**Maize leaf metabolites after heat stress and recovery versus constant 28°C**

Mock-inoculated maize seedlings were heat-stressed at 38°C before inoculation and then returned to 28°C. They were compared with plants kept at 28°C throughout. Leaves were harvested 72 hours after mock inoculation and analysed by targeted UHPLC-Orbitrap mass spectrometry in positive mode. This comparison asks what metabolic trace a transient heat episode leaves after recovery.

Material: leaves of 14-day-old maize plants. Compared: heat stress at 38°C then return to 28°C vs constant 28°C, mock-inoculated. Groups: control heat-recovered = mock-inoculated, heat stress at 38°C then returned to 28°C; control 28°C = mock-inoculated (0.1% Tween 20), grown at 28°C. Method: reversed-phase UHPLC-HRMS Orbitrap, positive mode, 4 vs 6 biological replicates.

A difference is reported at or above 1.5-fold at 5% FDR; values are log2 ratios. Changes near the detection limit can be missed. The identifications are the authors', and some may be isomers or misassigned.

Of 48 compounds tested, 2 were higher and none lower in “control heat-recovered” than in “control 28°C”.

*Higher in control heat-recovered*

| name | log2 ratio | replicates agreeing |
| --- | --- | --- |
| 13-KODE | +1.9 | 4/4 |
| Linoleic acid | +1.6 | 4/4 |

Linoleic acid and its oxidized derivative 13-KODE are both higher after recovery. 13-KODE is an oxidation product of linoleic acid, so the two changes may be related.